Dimethyl fumarate versus vehicle in plasma of chow-fed female mice with experimental autoimmune encephalomyelitis

Female mice on normal chow were immunized with MOG35-55 to induce experimental autoimmune encephalomyelitis, a model of multiple sclerosis. They were gavaged twice daily with dimethyl fumarate (DMF, 50 mg/kg) or vehicle until day 28. DMF is a prodrug of monomethyl fumarate, which activates the receptor HCA2 and the Nrf2 antioxidant pathway. Blood was drawn 20 minutes after the last dose.

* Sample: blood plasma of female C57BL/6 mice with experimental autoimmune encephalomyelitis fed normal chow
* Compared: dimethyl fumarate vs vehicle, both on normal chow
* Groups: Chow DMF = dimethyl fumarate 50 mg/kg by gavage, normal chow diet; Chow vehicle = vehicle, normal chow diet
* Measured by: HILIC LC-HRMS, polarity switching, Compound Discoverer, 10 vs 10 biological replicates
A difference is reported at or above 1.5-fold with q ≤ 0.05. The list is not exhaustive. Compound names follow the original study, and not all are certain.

Of 88 compounds compared, 1 was higher and none lower in “Chow DMF” than in “Chow vehicle”.

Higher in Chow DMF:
Compound,Factor,Consistent replicates,q
Maleamic acid,12x,10/10,3e-11

Maleamic acid, which shares the four-carbon unsaturated backbone of fumarate, rises with treatment. It likely reflects the drug or its breakdown, and its cis/trans assignment may not be certain.